TGGT1_250710 Microneme protein MIC10 in Toxoplasma gondii

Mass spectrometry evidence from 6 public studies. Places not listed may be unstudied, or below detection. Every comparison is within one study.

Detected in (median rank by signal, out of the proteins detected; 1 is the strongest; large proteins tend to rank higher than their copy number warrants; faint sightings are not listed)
- cultured cells [no. 130 of 2600 (1 study)]
- tachyzoites [no. 300 of 4400 (3 studies, 110 to 370)]

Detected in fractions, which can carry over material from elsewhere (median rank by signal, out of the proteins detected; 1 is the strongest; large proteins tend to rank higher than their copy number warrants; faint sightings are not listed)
- tachyzoites, vesicle-depleted supernatant [no. 70 of 510 (1 study)]
- tachyzoites, secreted proteins [no. 150 of 610 (1 study)]

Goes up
- Toxoplasma gondii infection vs uninfected, in cultured human cells: 13× (n=6)